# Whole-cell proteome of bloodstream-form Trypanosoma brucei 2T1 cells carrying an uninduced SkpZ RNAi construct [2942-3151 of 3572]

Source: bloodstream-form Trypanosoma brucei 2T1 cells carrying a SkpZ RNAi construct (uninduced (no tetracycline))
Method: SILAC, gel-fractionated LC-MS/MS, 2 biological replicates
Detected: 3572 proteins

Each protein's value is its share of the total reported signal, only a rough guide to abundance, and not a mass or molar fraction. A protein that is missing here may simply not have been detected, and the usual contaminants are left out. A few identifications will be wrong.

| rank | gene name | accession | protein | share (ppm) | found in |
| --- | --- | --- | --- | --- | --- |
| 2942 | Tb927.4.2220 | Tb927.4.2220:mRNA-p1 | TPR-repeat-containing chaperone protein DNAJ, putative | 5.3 | 2/2 |
| 2943 | Tb927.10.11900 | Tb927.10.11900:mRNA-p1 | MICOS complex subunit MIC20 | 5.3 | 2/2 |
| 2944 | Tb927.11.13380 | Tb927.11.13380:mRNA-p1 | ATP-dependent helicase, putative | 5.3 | 2/2 |
| 2945 | Tb927.7.6570 | Tb927.7.6570:mRNA-p1 | Enriched in surface-labeled proteome protein 17 | 5.3 | 2/2 |
| 2946 | Tb927.11.210 | Tb927.11.210:mRNA-p1 | hypothetical protein, conserved | 5.3 | 2/2 |
| 2947 | Tb927.4.770 | Tb927.4.770:mRNA-p1 | ubiquitin-protein ligase, putative | 5.3 | 2/2 |
| 2948 | Tb927.10.13610 | Tb927.10.13610:mRNA-p1 | zinc-finger of a C2HC-type/Double zinc ribbon, putative | 5.3 | 2/2 |
| 2949 | Tb927.11.3680 | Tb927.11.3680:mRNA-p1 | calmodulin, putative | 5.2 | 2/2 |
| 2950 | Tb927.8.4690 | Tb927.8.4690:mRNA-p1 | hypothetical protein, conserved | 5.2 | 2/2 |
| 2951 | Tb927.1.1020 | Tb927.1.1020 | leucine-rich repeat-containing protein | 5.2 | 2/2 |
| 2952 | Tb927.11.15375 | Tb927.11.15375:mRNA-p1 | hypothetical protein | 5.2 | 2/2 |
| 2953 | Tb927.4.2280 | Tb927.4.2280:mRNA-p1 | hypothetical protein, conserved | 5.2 | 1/2 |
| 2954 | Tb927.11.7520 | Tb927.11.7520:mRNA-p1 | hypothetical protein, conserved | 5.2 | 1/2 |
| 2955 | Tb927.4.3940 | Tb927.4.3940:mRNA-p1 | Calpain-like protein 2 | 5.2 | 2/2 |
| 2956 | Tb927.10.9770 | Tb927.10.9770:mRNA-p1 | gamma-tubulin complex component 2 | 5.2 | 2/2 |
| 2957 | Tb927.8.750 | Tb927.8.750:mRNA-p1 | nucleolar RNA-binding protein, putative | 5.2 | 2/2 |
| 2958 | Tb927.7.220 | Tb927.7.220:mRNA-p1 | CDP-DAG synthase | 5.2 | 2/2 |
| 2959 | Tb927.5.1840 | Tb927.5.1840:mRNA-p1 | hypothetical protein, conserved | 5.2 | 2/2 |
| 2960 | Tb927.3.1760 | Tb927.3.1760:mRNA-p1 | chaperone protein DnaJ, putative | 5.1 | 2/2 |
| 2961 | Tb927.8.1750 | Q582A7 | Anamorsin homolog | 5.1 | 2/2 |
| 2962 | Tb927.5.2370 | Tb927.5.2370:mRNA-p1 | hydrolase, alpha/beta fold family, putative | 5.1 | 2/2 |
| 2963 | Tb927.3.1750 | Tb927.3.1750:mRNA-p1 | Mad2-like HORMA domain containing protein | 5.1 | 2/2 |
| 2964 | Tb927.10.1620 | Tb927.10.1620:mRNA-p1 | phosphoserine/threonine/tyrosine-binding protein, putative | 5.1 | 2/2 |
| 2965 | Tb927.6.1750 | Tb927.6.1750:mRNA-p1 | Rab-GTPase-TBC domain containing protein, putative | 5.1 | 2/2 |
| 2966 | Tb927.11.1910 | Tb927.11.1910:mRNA-p1 | cation transporter protein, putative | 5 | 2/2 |
| 2967 | Tb927.3.1780 | Tb927.3.1780:mRNA-p1 | U6 snRNA-associated Sm-like protein LSm8p | 5 | 2/2 |
| 2968 | Tb927.6.3310 | Tb927.6.3310:mRNA-p1 | cysteine peptidase, Clan CA, family C2, putative | 5 | 2/2 |
| 2969 | Tb927.8.8170 | Tb927.8.8170:mRNA-p1 | RNA editing mediator complex protein 5 | 5 | 1/2 |
| 2970 | Tb927.11.5730 | Tb927.11.5730:mRNA-p1 | pre-mRNA-splicing factor ATP-dependent RNA helicase, putative | 5 | 2/2 |
| 2971 | Tb927.3.3150 | Tb927.3.3150:mRNA-p1 | hypothetical protein, conserved | 5 | 2/2 |
| 2972 | Tb927.8.3510 | Tb927.8.3510:mRNA-p1 | thymidylate kinase, putative | 5 | 2/2 |
| 2973 | Tb927.11.5430 | Tb927.11.5430:mRNA-p1 | DNA repair and recombination protein RAD54, putative | 5 | 2/2 |
| 2974 | Tb927.11.1930 | Tb927.11.1930:mRNA-p1 | ubiquitin carboxyl-terminal hydrolase, putative | 4.9 | 2/2 |
| 2975 | Tb927.11.7120 | Tb927.11.7120:mRNA-p1 | hypothetical protein, conserved | 4.9 | 2/2 |
| 2976 | Tb927.7.6340 | Tb927.7.6340:mRNA-p1 | hypothetical protein, conserved | 4.9 | 2/2 |
| 2977 | Tb927.6.670 | Tb927.6.670:mRNA-p1 | exosome complex component RRP45 | 4.9 | 2/2 |
| 2978 | Tb927.8.3370 | Tb927.8.3370:mRNA-p1 | Ran-binding protein, putative | 4.9 | 2/2 |
| 2979 | Tb927.7.4230 | Tb927.7.4230:mRNA-p1 | Enriched in surface-labeled proteome protein 12 | 4.9 | 2/2 |
| 2980 | Tb927.3.4590 | Tb927.3.4590:mRNA-p1 | hypothetical protein, conserved | 4.9 | 1/2 |
| 2981 | Tb927.11.10480 | Tb927.11.10480:mRNA-p1 | PQQ-like domain/WD domain, G-beta repeat/Utp21 specific WD40 associated putative domain containing protein, putative | 4.9 | 2/2 |
| 2982 | Tb927.9.10850 | Tb927.9.10850:mRNA-p1 | Splicing factor 3B subunit 10 (SF3b10), putative | 4.9 | 2/2 |
| 2983 | Tb927.11.9190 | Tb927.11.9190:mRNA-p1 | Serine/threonine-protein kinase VPS15 | 4.9 | 2/2 |
| 2984 | Tb927.3.3500 | Tb927.3.3500:mRNA-p1 | hypothetical protein, conserved | 4.9 | 2/2 |
| 2985 | Tb927.8.670 | Tb927.8.670:mRNA-p1 | hypothetical protein, conserved | 4.8 | 2/2 |
| 2986 | Tb927.4.2340 | Tb927.4.2340:mRNA-p1 | hypothetical protein, conserved | 4.8 | 2/2 |
| 2987 | Tb927.11.11030 | Tb927.11.11030:mRNA-p1 | exosome-associated protein 4 | 4.8 | 2/2 |
| 2988 | Tb927.10.14280 | Tb927.10.14280:mRNA-p1 | mitochondrial carrier protein | 4.8 | 2/2 |
| 2989 | Tb927.3.1980 | Tb927.3.1980:mRNA-p1 | hypothetical protein, conserved | 4.8 | 2/2 |
| 2990 | Tb927.5.1200 | Tb927.5.1200:mRNA-p1 | exosome complex component CSL4 | 4.8 | 2/2 |
| 2991 | Tb927.4.3080 | Tb927.4.3080:mRNA-p1 | Uncharacterised ACR, YggU family COG1872, putative | 4.8 | 2/2 |
| 2992 | Tb927.8.6090 | Tb927.8.6090:mRNA-p1 | ubiquitin-protein ligase, putative | 4.8 | 2/2 |
| 2993 | Tb927.10.9040 | Tb927.10.9040:mRNA-p1 | hypothetical protein, conserved | 4.7 | 2/2 |
| 2994 | Tb927.11.13460 | Tb927.11.13460:mRNA-p1 | hypothetical protein, conserved | 4.7 | 2/2 |
| 2995 | Tb927.6.1930 | Tb927.6.1930:mRNA-p1 | SAM domain (Sterile alpha motif), putative | 4.7 | 2/2 |
| 2996 | Tb927.10.660 | Tb927.10.660:mRNA-p1 | 2-oxoisovalerate dehydrogenase alpha subunit, putative | 4.7 | 2/2 |
| 2997 | Tb927.10.630 | Tb927.10.630:mRNA-p1 | hypothetical protein, conserved | 4.7 | 2/2 |
| 2998 | Tb927.11.15490 | Tb927.11.15490:mRNA-p1 | Tb-291 membrane associated protein, putative | 4.7 | 2/2 |
| 2999 | Tb927.4.3600 | Tb927.4.3600:mRNA-p1 | Transcription factor Pcc1, putative | 4.7 | 2/2 |
| 3000 | Tb927.10.3220 | Tb927.10.3220:mRNA-p1 | nucleolus protein, putative | 4.7 | 2/2 |
| 3001 | Tb927.10.11170 | Tb927.10.11170:mRNA-p1 | hypothetical protein, conserved | 4.7 | 2/2 |
| 3002 | Tb927.7.840 | Tb927.7.840:mRNA-p1 | Mitochondrial ATP synthase subunit, putative | 4.7 | 2/2 |
| 3003 | Tb927.2.2270 | Tb927.2.2270:mRNA-p1 | hypothetical protein, conserved | 4.7 | 2/2 |
| 3004 | Tb927.7.3080 | Tb927.7.3080:mRNA-p1 | Kinetochore interacting protein 4 | 4.7 | 2/2 |
| 3005 | Tb927.5.120 | Tb927.5.120:mRNA-p1 | expression site-associated gene 9 (ESAG9) protein, putative | 4.7 | 2/2 |
| 3006 | Tb927.11.7280 | Tb927.11.7280:mRNA-p1 | DNA-direcetd RNA polymerase II, subunit 9, putative | 4.6 | 2/2 |
| 3007 | Tb927.2.2990 | Tb927.2.2990:mRNA-p1 | hypothetical protein, conserved | 4.6 | 2/2 |
| 3008 | Tb927.7.2410 | Tb927.7.2410:mRNA-p1 | Dynamin family, putative | 4.6 | 2/2 |
| 3009 | Tb927.3.790 | Tb927.3.790:mRNA-p1 | zinc finger CCCH domain-containing protein 6, putative | 4.6 | 1/2 |
| 3010 | Tb927.10.8850 | Tb927.10.8850:mRNA-p1 | A distinct subfamily of CDD/CDA-like deaminases, putative | 4.6 | 2/2 |
| 3011 | Tb927.10.1800 | Tb927.10.1800:mRNA-p1 | methyltransferase domain containing protein, putative | 4.6 | 2/2 |
| 3012 | Tb927.3.5360 | Tb927.3.5360:mRNA-p1 | FHA domain containing protein, putative | 4.6 | 2/2 |
| 3013 | Tb927.10.2630 | Tb927.10.2630:mRNA-p1 | Regulator of Vps4 activity in the MVB pathway, putative | 4.6 | 2/2 |
| 3014 | Tb927.7.4970 | Tb927.7.4970:mRNA-p1 | glutamine synthetase, putative | 4.6 | 2/2 |
| 3015 | Tb927.4.1520 | Tb927.4.1520:mRNA-p1 | Simiate family protein, putative | 4.6 | 2/2 |
| 3016 | Tb927.6.2520 | Tb927.6.2520:mRNA-p1 | hypothetical protein, conserved | 4.5 | 2/2 |
| 3017 | Tb927.5.2130 | Tb927.5.2130:mRNA-p1 | Lariat debranching enzyme, C-terminal domain containing protein, putative | 4.5 | 2/2 |
| 3018 | Tb927.4.2820 | Tb927.4.2820:mRNA-p1 | hypothetical protein, conserved | 4.5 | 2/2 |
| 3019 | Tb927.2.1920 | Tb927.2.1920:mRNA-p1 | expression site-associated gene 5 (ESAG5) protein, putative | 4.5 | 2/2 |
| 3020 | Tb927.10.11450 | Tb927.10.11450:mRNA-p1 | TFIIF-stimulated CTD phosphatase, putative | 4.5 | 2/2 |
| 3021 | Tb927.6.1720 | Tb927.6.1720:mRNA-p1 | hypothetical protein, conserved | 4.5 | 2/2 |
| 3022 | Tb927.10.12870 | Tb927.10.12870:mRNA-p1 | Basal body protein | 4.5 | 2/2 |
| 3023 | Tb927.6.4070 | Tb927.6.4070:mRNA-p1 | hypothetical protein, conserved | 4.5 | 2/2 |
| 3024 | Tb11.v5.0816 | Tb927.1.2040 | expression site-associated gene 2 (ESAG2) protein, putative | 4.4 | 2/2 |
| 3025 | Tb927.8.6510 | Tb927.8.6510:mRNA-p1 | ubiquitin-protein ligase, putative | 4.4 | 2/2 |
| 3026 | Tb927.11.5150 | Tb927.11.5150:mRNA-p1 | hypothetical protein, conserved | 4.4 | 2/2 |
| 3027 | Tb927.6.3220 | Tb927.6.3220:mRNA-p1 | hypothetical protein, conserved | 4.4 | 2/2 |
| 3028 | Tb927.9.8815 | Tb927.9.8815:mRNA-p1 | hypothetical protein | 4.4 | 2/2 |
| 3029 | Tb927.4.480 | Tb927.4.480:mRNA-p1 | Cullin binding, putative | 4.4 | 2/2 |
| 3030 | Tb927.11.6470 | Tb927.11.6470:mRNA-p1 | MICOS complex subunit MIC16 | 4.4 | 2/2 |
| 3031 | Tb927.5.1560 | Tb927.5.1560:mRNA-p1 | ATP-dependent DEAD/H RNA helicase, putative | 4.4 | 2/2 |
| 3032 | Tb927.10.6110 | Tb927.10.6110:mRNA-p1 | hypothetical protein, conserved | 4.4 | 2/2 |
| 3033 | Tb927.5.1540 | Tb927.5.1540:mRNA-p1 | hypothetical protein, conserved | 4.4 | 2/2 |
| 3034 | Tb927.8.800 | Tb927.8.800:mRNA-p1 | Domain of unknown function (DUF3437), putative | 4.4 | 2/2 |
| 3035 | Tb927.3.2170 | Tb927.3.2170:mRNA-p1 | translation elongation factor EF-2, putative | 4.4 | 2/2 |
| 3036 | Tb927.7.5150 | Tb927.7.5150:mRNA-p1 | hypothetical protein, conserved | 4.3 | 2/2 |
| 3037 | Tb927.8.2130 | Tb927.8.2130:mRNA-p1 | cyclic nucleotide-binding domain containing protein, putative | 4.3 | 2/2 |
| 3038 | Tb927.11.16340 | Tb927.11.16340:mRNA-p1 | Importin-beta N-terminal domain/HEAT-like repeat, putative | 4.3 | 2/2 |
| 3039 | Tb927.11.460 | Tb927.11.460:mRNA-p1 | predicted WD40 repeat protein | 4.3 | 2/2 |
| 3040 | Tb927.10.13730 | Tb927.10.13730:mRNA-p1 | 60S ribosomal protein L7, putative | 4.3 | 2/2 |
| 3041 | Tb927.10.14480 | Tb927.10.14480:mRNA-p1 | hypothetical protein, conserved | 4.3 | 2/2 |
| 3042 | Tb927.5.3730 | Tb927.5.3730:mRNA-p1 | hypothetical protein, conserved | 4.3 | 2/2 |
| 3043 | Tb927.11.14230 | Tb927.11.14230:mRNA-p1 | Vps23 core domain containing protein, putative | 4.3 | 1/2 |
| 3044 | Tb927.6.3110 | Tb927.6.3110:mRNA-p1 | cdc2-related protein kinase 11, putative | 4.3 | 2/2 |
| 3045 | Tb927.11.1350 | Tb927.11.1350:mRNA-p1 | calcium uniporter protein, mitochondrial | 4.3 | 2/2 |
| 3046 | Tb927.3.1020 | Tb927.3.1020:mRNA-p1 | Flagellum attachment zone protein 13 | 4.3 | 2/2 |
| 3047 | Tb927.5.1620 | Tb927.5.1620:mRNA-p1 | hypothetical protein, conserved | 4.3 | 2/2 |
| 3048 | Tb927.9.7160 | Tb927.9.7160:mRNA-p1 | hypothetical protein, conserved | 4.3 | 2/2 |
| 3049 | Tb927.10.15170 | Tb927.10.15170:mRNA-p1 | hypothetical protein, conserved | 4.3 | 2/2 |
| 3050 | Tb927.8.2950 | Tb927.8.2950:mRNA-p1 | hypothetical protein, conserved | 4.3 | 2/2 |
| 3051 | Tb927.8.5730 | Tb927.8.5730:mRNA-p1 | STE20-like serine/threonine-protein kinase 1, putative | 4.2 | 2/2 |
| 3052 | Tb927.10.750 | Tb927.10.750:mRNA-p1 | hypothetical protein, conserved | 4.2 | 2/2 |
| 3053 | Tb927.6.1820 | Tb927.6.1820:mRNA-p1 | dolichyl pyrophosphate phosphatase, putative | 4.2 | 2/2 |
| 3054 | Tb927.7.6170 | Tb927.7.6170:mRNA-p1 | Protein of unknown function (DUF3522), putative | 4.2 | 2/2 |
| 3055 | Tb927.11.14170 | Tb927.11.14170:mRNA-p1 | hypothetical protein, conserved | 4.2 | 2/2 |
| 3056 | Tb927.10.6690 | Tb927.10.6690:mRNA-p1 | protein tyrosine phosphatase 1 | 4.2 | 2/2 |
| 3057 | Tb927.11.6360 | Tb927.11.6360:mRNA-p1 | 60S ribosomal protein L24, putative | 4.2 | 2/2 |
| 3058 | Tb927.9.4200 | Tb927.9.4200:mRNA-p1 | fatty acyl CoA synthetase 2 | 4.2 | 1/2 |
| 3059 | Tb927.6.3780 | Tb927.6.3780:mRNA-p1 | E3 ubiquitin-protein ligase, putative | 4.2 | 1/2 |
| 3060 | Tb927.11.9950 | Tb927.11.9950:mRNA-p1 | hypothetical protein, conserved | 4.2 | 2/2 |
| 3061 | Tb927.4.2210 | Tb927.4.2210:mRNA-p1 | hypothetical protein, conserved | 4.2 | 2/2 |
| 3062 | Tb927.9.9010 | Tb927.9.9010:mRNA-p1 | SAC3/GANP/Nin1/mts3/eIF-3 p25 family, putative | 4.2 | 2/2 |
| 3063 | Tb927.11.2120 | Tb927.11.2120:mRNA-p1 | CBF/Mak21 family, putative | 4.2 | 2/2 |
| 3064 | Tb927.11.11730 | Tb927.11.11730:mRNA-p1 | MRP protein, putative | 4.2 | 2/2 |
| 3065 | Tb927.1.4410 | Tb927.1.4410 | SUMO-interacting motif-containing protein | 4.2 | 2/2 |
| 3066 | Tb927.2.5870 | Tb927.2.5870:mRNA-p1 | hypothetical protein, conserved | 4.2 | 2/2 |
| 3067 | Tb927.10.14310 | Tb927.10.14310:mRNA-p1 | hypothetical protein, conserved | 4.2 | 2/2 |
| 3068 | Tb927.3.3360 | Tb927.3.3360:mRNA-p1 | acyltransferase, putative | 4.1 | 2/2 |
| 3069 | Tb927.8.2660 | Tb927.8.2660:mRNA-p1 | Galactose oxidase, central domain containing protein, putative | 4.1 | 2/2 |
| 3070 | Tb927.7.2810 | Tb927.7.2810:mRNA-p1 | hypothetical protein, conserved | 4.1 | 1/2 |
| 3071 | Tb927.8.1180 | Tb927.8.1180:mRNA-p1 | vacuolar-type Ca2+-ATPase 1 | 4.1 | 2/2 |
| 3072 | Tb927.10.11870 | Tb927.10.11870:mRNA-p1 | Guide RNA binding complex protein 5 | 4.1 | 2/2 |
| 3073 | Tb927.8.5020 | Tb927.8.5020:mRNA-p1 | hypothetical protein, conserved | 4.1 | 1/2 |
| 3074 | Tb927.8.5660 | Tb927.8.5660:mRNA-p1 | hypothetical protein, conserved | 4.1 | 2/2 |
| 3075 | Tb927.11.10380 | Tb927.11.10380:mRNA-p1 | hypothetical protein, conserved | 4.1 | 2/2 |
| 3076 | Tb927.8.3010 | Tb927.8.3010:mRNA-p1 | hook complex protein, conserved | 4 | 2/2 |
| 3077 | Tb927.9.13540 | Tb927.9.13540:mRNA-p1 | hypothetical protein, conserved | 4 | 2/2 |
| 3078 | Tb927.11.6780 | Tb927.11.6780:mRNA-p1 | regulator of chromatin condensation, putative | 4 | 2/2 |
| 3079 | Tb927.11.2420 | Tb927.11.2420:mRNA-p1 | Tubulin-tyrosine ligase family, putative | 4 | 2/2 |
| 3080 | Tb11.02.5090b | Tb11.02.5090b.1-p1 | proliferator-activated receptor-interacting protein (PRIP) interacting protein (PIMT), putative, pseudogene | 4 | 2/2 |
| 3081 | Tb927.1.1620 | Tb927.1.1620 | ATP-dependent DEAD/H RNA helicase, putative | 4 | 2/2 |
| 3082 | Tb927.3.3140 | Tb927.3.3140:mRNA-p1 | hypothetical protein, conserved | 4 | 2/2 |
| 3083 | Tb927.4.1950 | Tb927.4.1950:mRNA-p1 | NADPH-dependent diflavin oxidoreductase 1 | 4 | 2/2 |
| 3084 | Tb927.10.10800 | Tb927.10.10800:mRNA-p1 | palmitoyl acyltransferase 2, putative | 4 | 2/2 |
| 3085 | Tb927.2.3370 | Tb927.2.3370:mRNA-p1 | UDP-Gal or UDP-GlcNAc-dependent glycosyltransferase, putative | 4 | 2/2 |
| 3086 | Tb927.5.2900 | Tb927.5.2900:mRNA-p1 | histone deacetylase 4 | 4 | 1/2 |
| 3087 | Tb927.1.1050 | Tb927.1.1050 | Metallo-dependent phosphatase-like domain-containing protein | 4 | 2/2 |
| 3088 | Tb927.10.14110 | Tb927.10.14110:mRNA-p1 | 13 kDa deflagellation-inducible protein, putative | 4 | 2/2 |
| 3089 | Tb927.4.1840 | Tb927.4.1840:mRNA-p1 | Carboxypeptidase-like protein | 3.9 | 2/2 |
| 3090 | Tb927.11.1200 | Tb927.11.1200:mRNA-p1 | hypothetical protein, conserved | 3.9 | 2/2 |
| 3091 | Tb927.3.4710 | Tb927.3.4710:mRNA-p1 | Flagellum attachment zone protein 23 | 3.9 | 2/2 |
| 3092 | Tb927.11.1750 | Tb927.11.1750:mRNA-p1 | hypothetical protein, conserved | 3.9 | 2/2 |
| 3093 | Tb927.2.4650 | Tb927.2.4650:mRNA-p1 | hypothetical protein, conserved | 3.9 | 2/2 |
| 3094 | Tb927.7.6820 | Tb927.7.6820:mRNA-p1 | hypothetical protein, conserved | 3.9 | 2/2 |
| 3095 | Tb927.3.3630 | Tb927.3.3630:mRNA-p1 | Elongation factor Ts, mitochondrial, putative | 3.9 | 1/2 |
| 3096 | Tb927.8.5180 | Tb927.8.5180:mRNA-p1 | U6 snRNA-associated sm-like protein Lsm2 | 3.9 | 2/2 |
| 3097 | Tb927.6.3690 | Tb927.6.3690:mRNA-p1 | pre-mRNA cleavage complex II Clp1-like, conserved | 3.9 | 2/2 |
| 3098 | Tb927.4.2370 | Tb927.4.2370:mRNA-p1 | hypothetical protein, conserved | 3.9 | 2/2 |
| 3099 | Tb927.7.1600 | Tb927.7.1600:mRNA-p1 | C-1-tetrahydrofolate synthase, cytoplasmic, putative | 3.8 | 2/2 |
| 3100 | Tb927.1.3050 | Tb927.1.3050 | tRNA (Uracil-5-)-methyltransferase, putative | 3.8 | 1/2 |
| 3101 | Tb927.7.5750 | Tb927.7.5750:mRNA-p1 | Anaphase promoting complex-associated Protein AP2 | 3.8 | 2/2 |
| 3102 | Tb927.3.3250 | Tb927.3.3250:mRNA-p1 | hypothetical protein, conserved | 3.8 | 2/2 |
| 3103 | Tb927.11.970 | Tb927.11.970:mRNA-p1 | hypothetical protein, conserved | 3.8 | 2/2 |
| 3104 | Tb927.4.5320 | Tb927.4.5320:mRNA-p1 | Component of IIS longevity pathway SMK-1, putative | 3.8 | 2/2 |
| 3105 | Tb927.3.3590 | Tb927.3.3590:mRNA-p1 | U3 small nucleolar ribonucleoprotein protein MPP10, putative | 3.8 | 2/2 |
| 3106 | Tb927.4.3830 | Tb927.4.3830:mRNA-p1 | hypothetical protein, conserved | 3.8 | 2/2 |
| 3107 | Tb927.3.5150 | Tb927.3.5150:mRNA-p1 | exonuclease, putative | 3.8 | 2/2 |
| 3108 | Tb927.4.2850 | Tb927.4.2850:mRNA-p1 | hypothetical protein, conserved | 3.8 | 2/2 |
| 3109 | Tb927.8.3980 | Tb927.8.3980:mRNA-p1 | hypothetical protein, conserved | 3.7 | 2/2 |
| 3110 | Tb927.10.3780 | Tb927.10.3780:mRNA-p1 | hypothetical protein, conserved | 3.7 | 2/2 |
| 3111 | Tb927.6.4960 | Tb927.6.4960:mRNA-p1 | Zinc finger CCCH domain-containing protein 47 | 3.7 | 1/2 |
| 3112 | Tb927.11.6840 | Tb927.11.6840:mRNA-p1 | hypothetical protein, conserved | 3.7 | 2/2 |
| 3113 | Tb927.10.6410 | Tb927.10.6410:mRNA-p1 | DNA mismatch repair protein MSH6, putative | 3.7 | 2/2 |
| 3114 | Tb927.10.2670 | Tb927.10.2670:mRNA-p1 | hypothetical protein, conserved | 3.7 | 2/2 |
| 3115 | Tb927.2.6080 | Tb927.2.6080:mRNA-p1 | hypothetical protein, conserved | 3.7 | 2/2 |
| 3116 | Tb927.8.2580 | Tb927.8.2580:mRNA-p1 | exocyst complex component Sec10, putative | 3.7 | 2/2 |
| 3117 | Tb927.10.4220 | Tb927.10.4220:mRNA-p1 | hypothetical protein, conserved | 3.7 | 2/2 |
| 3118 | Tb927.9.2910 | Tb927.9.2910:mRNA-p1 | histone acetyltransferase subunit NuA4, putative | 3.7 | 2/2 |
| 3119 | Tb927.10.2780 | Tb927.10.2780:mRNA-p1 | DNA-directed RNA polymerase III subunit C1 | 3.6 | 2/2 |
| 3120 | Tb927.11.1290 | Tb927.11.1290:mRNA-p1 | hypothetical protein, conserved | 3.6 | 2/2 |
| 3121 | Tb927.9.13530 | Tb927.9.13530:mRNA-p1 | Stumpy formation signalling pathway protein, putative | 3.6 | 2/2 |
| 3122 | Tb927.6.4680 | Tb927.6.4680:mRNA-p1 | hypothetical protein, conserved | 3.6 | 2/2 |
| 3123 | Tb927.4.3500 | Tb927.4.3500:mRNA-p1 | Amastin surface glycoprotein, putative | 3.6 | 2/2 |
| 3124 | Tb927.8.1940 | Tb927.8.1940:mRNA-p1 | endosomal integral membrane protein, putative | 3.6 | 2/2 |
| 3125 | Tb927.11.5390 | Tb927.11.5390:mRNA-p1 | mitochondrial import inner membrane translocase subunit, putative | 3.6 | 2/2 |
| 3126 | Tb927.7.1860 | Tb927.7.1860:mRNA-p1 | hypothetical protein, conserved | 3.6 | 2/2 |
| 3127 | Tb927.9.3010 | Tb927.9.3010:mRNA-p1 | hypothetical protein, conserved | 3.6 | 2/2 |
| 3128 | Tb927.9.9120 | Tb927.9.9120:mRNA-p1 | tRNA (guanine-N(7)-)-methyltransferase, putative | 3.6 | 2/2 |
| 3129 | Tb927.1.4740 | Tb927.1.4740 | FAM91 N-terminus/FAM91 C-terminus, putative | 3.6 | 2/2 |
| 3130 | Tb927.7.970 | Tb927.7.970:mRNA-p1 | NMD3 family, putative | 3.6 | 1/2 |
| 3131 | Tb11.v5.0485 | Tb11.v5.0485.1-p1 | hypothetical protein, conserved | 3.6 | 2/2 |
| 3132 | Tb927.10.1960 | Tb927.10.1960:mRNA-p1 | hypothetical protein, conserved | 3.6 | 2/2 |
| 3133 | Tb927.11.7860 | Tb927.11.7860:mRNA-p1 | DNA replication licensing factor MCM2 | 3.6 | 2/2 |
| 3134 | Tb927.9.7710 | Tb927.9.7710:mRNA-p1 | hypothetical protein, conserved | 3.6 | 2/2 |
| 3135 | Tb927.7.6650 | Tb927.7.6650:mRNA-p1 | Colon cancer-associated protein Mic1-like, putative | 3.6 | 1/2 |
| 3136 | Tb927.6.2120 | Tb927.6.2120:mRNA-p1 | hypothetical protein, conserved | 3.5 | 2/2 |
| 3137 | Tb927.6.1100 | Tb927.6.1100:mRNA-p1 | hypothetical protein, conserved | 3.5 | 2/2 |
| 3138 | Tb927.4.2130 | Tb927.4.2130:mRNA-p1 | hypothetical protein, conserved | 3.5 | 2/2 |
| 3139 | Tb927.11.16930 | Tb927.11.16930:mRNA-p1 | ABC transporter of the mitochondrion, putative | 3.5 | 2/2 |
| 3140 | Tb927.11.10460 | Tb927.11.10460:mRNA-p1 | dna replication complex gins protein psf2 | 3.5 | 2/2 |
| 3141 | Tb927.2.5040 | Tb927.2.5040:mRNA-p1 | MORN repeat, putative | 3.5 | 2/2 |
| 3142 | Tb927.9.2550 | Tb927.9.2550:mRNA-p1 | Domain of unknown function (DUF4457), putative | 3.5 | 2/2 |
| 3143 | Tb927.4.1380 | Tb927.4.1380:mRNA-p1 | D-Tyr-tRNA(Tyr) deacylase, putative | 3.5 | 2/2 |
| 3144 | Tb927.9.8050 | Tb927.9.8050:mRNA-p1 | Protein of unknown function (DUF974), putative | 3.5 | 1/2 |
| 3145 | Tb927.11.6100 | Tb927.11.6100:mRNA-p1 | hypothetical protein, conserved | 3.5 | 2/2 |
| 3146 | Tb927.8.3990 | Tb927.8.3990:mRNA-p1 | hypothetical protein, conserved | 3.5 | 2/2 |
| 3147 | Tb927.10.6590 | Tb927.10.6590:mRNA-p1 | hypothetical protein, conserved | 3.5 | 2/2 |
| 3148 | Tb927.1.1930 | Tb927.1.1930 | phosphatidylinositol 3-kinase, putative | 3.5 | 2/2 |
| 3149 | Tb927.6.2620 | Tb927.6.2620:mRNA-p1 | hypothetical protein, conserved | 3.5 | 2/2 |
| 3150 | Tb927.10.4660 | Tb927.10.4660:mRNA-p1 | Transcription factor S-II (TFIIS), central domain containing protein, putative | 3.5 | 2/2 |
| 3151 | Tb927.5.1760 | Tb927.5.1760:mRNA-p1 | Isoprenylcysteine alpha-carbonyl methylesterase, putative | 3.5 | 2/2 |